## Danio rerio iars2 (isoleucine--tRNA ligase)

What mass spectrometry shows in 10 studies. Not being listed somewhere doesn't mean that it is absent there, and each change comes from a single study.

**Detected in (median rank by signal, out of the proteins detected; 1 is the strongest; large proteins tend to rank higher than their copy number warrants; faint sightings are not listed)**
- sperm: rank 380 of 4700 (1 study)
- ventricle: rank 600 of 5000 (1 study)
- atrium: rank 740 of 5300 (1 study)
- heart: rank 500 of 1200 (1 study)
- embryo: rank 790 of 2700 (2 studies, 570 to 1000)
- PAC2 cells: rank 1800 of 6400 (1 study)
- larval trunk: rank 1900 of 5700 (1 study)
- liver: rank 2400 of 5200 (1 study)
- eye: rank 1800 of 2700 (1 study)

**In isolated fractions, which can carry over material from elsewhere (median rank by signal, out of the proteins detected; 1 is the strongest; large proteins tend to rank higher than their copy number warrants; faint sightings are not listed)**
- skeletal muscle, mitochondria: rank 250 of 1100 (1 study)